Title: XPOT – Exportin-T in Gallus gallus [E1C593]

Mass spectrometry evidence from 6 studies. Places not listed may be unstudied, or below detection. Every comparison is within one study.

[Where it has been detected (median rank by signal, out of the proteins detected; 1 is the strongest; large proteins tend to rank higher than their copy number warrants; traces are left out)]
- DT40 cells  rank 850 of 5100 (2 studies, 590 to 1100)
- chondrogenic micromass culture  rank 2000 of 5900 (1 study)
- midbrain  rank 2000 of 5800 (1 study)
- liver  rank 3300 of 5300 (1 study)
- brain  rank 4000 of 6300 (1 study)

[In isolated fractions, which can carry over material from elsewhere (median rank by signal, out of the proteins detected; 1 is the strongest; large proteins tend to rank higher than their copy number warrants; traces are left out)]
- DT40 cells, chromatin  rank 1100 of 4200 (1 study)

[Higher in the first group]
- day 15 vs day 1 of chondrogenic culture — chondrogenic micromass cultures from chicken embryonic limb bud chondroprogenitor cells — 1.6× (n=3)
- day 6 vs day 1 of chondrogenic culture — chondrogenic micromass cultures from chicken embryonic limb bud chondroprogenitor cells — 1.5× (n=3)